**FUT1 (Galactoside 2-alpha-L-fucosyltransferase) in Arabidopsis thaliana [Q9SWH5]**

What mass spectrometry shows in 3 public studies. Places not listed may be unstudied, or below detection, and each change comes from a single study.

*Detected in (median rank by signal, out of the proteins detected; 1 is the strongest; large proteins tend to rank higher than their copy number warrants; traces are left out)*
root	rank 3200 of 6200 (2 studies, 2800 to 3600)

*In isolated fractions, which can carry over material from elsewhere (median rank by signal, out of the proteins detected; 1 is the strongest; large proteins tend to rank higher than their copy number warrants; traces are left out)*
seed, polysomes	rank 540 of 5300 (1 study)
seed, monosomes	rank 1500 of 6300 (1 study)

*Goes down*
seeds of Arabidopsis thaliana accession Cvi-0 | imbibed (48 h) vs after-ripened seeds, monosomal fraction | 4.4× (n=3)
seeds of Arabidopsis thaliana accession Cvi-0 vs seeds of Arabidopsis thaliana accession Col-0 | Cvi-0 vs Col-0, imbibed seeds, monosomal fraction | 2.8× (n=3)
seeds of Arabidopsis thaliana accession Cvi-0 vs seeds of Arabidopsis thaliana accession Col-0 | Cvi-0 vs Col-0, imbibed seeds, polysomal fraction | 2.7× (n=3)